== Tripartite motif-containing protein 46 (Trim46), Rattus norvegicus [A0A0G2JXN2] ==

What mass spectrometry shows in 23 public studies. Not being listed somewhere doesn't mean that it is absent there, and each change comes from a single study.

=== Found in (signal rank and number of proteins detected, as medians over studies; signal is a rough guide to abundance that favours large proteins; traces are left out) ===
• cortical neurons — rank 1200 of 3300 (2 studies, 830 to 1500)
• lateral septum — rank 1500 of 3800 (1 study)
• hippocampus — rank 1900 of 5200 (6 studies, 1300 to 2800)
• medial prefrontal cortex — rank 1900 of 4500 (1 study)
• frontal cortex — rank 2600 of 5800 (2 studies, 1900 to 3300)
• neocortex — rank 2000 of 3300 (1 study)
• brain — rank 2100 of 3300 (3 studies, 1300 to 4000)
• INS-1 832/13 cells — rank 2100 of 3200 (1 study)
• medial amygdala — rank 2600 of 4500 (1 study)
• cerebellum molecular layer — rank 2900 of 5100 (1 study)
• nucleus accumbens — rank 3200 of 5900 (2 studies, 2300 to 4000)
• cerebellar white matter — rank 2900 of 4900 (1 study)
• spinal cord — rank 4200 of 6200 (3 studies, 2800 to 4900)
• INS-1E cells — rank 5600 of 10000 (1 study)
• bone marrow mesenchymal stromal cells — rank 5000 of 7300 (1 study)

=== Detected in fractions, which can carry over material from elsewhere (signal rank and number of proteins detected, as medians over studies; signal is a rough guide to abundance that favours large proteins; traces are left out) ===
• INS-1E cells, nucleus — rank 2100 of 9300 (1 study)

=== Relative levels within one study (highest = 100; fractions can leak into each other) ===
• fractions of INS-1E cells: nucleus 100, membranes 19, whole 16, cytoplasm 13

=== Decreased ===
• cryoapplication spinal cord injury site vs intact (15 h) [spinal cord of adult Sprague-Dawley rats]: 1.5-fold (n=2)

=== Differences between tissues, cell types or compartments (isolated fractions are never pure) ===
• cytoplasm vs total lysate [Rattus norvegicus INS-1E cells]: 1.6-fold lower (n=3)
• nucleus vs total lysate [Rattus norvegicus INS-1E cells]: 6-fold higher (n=3)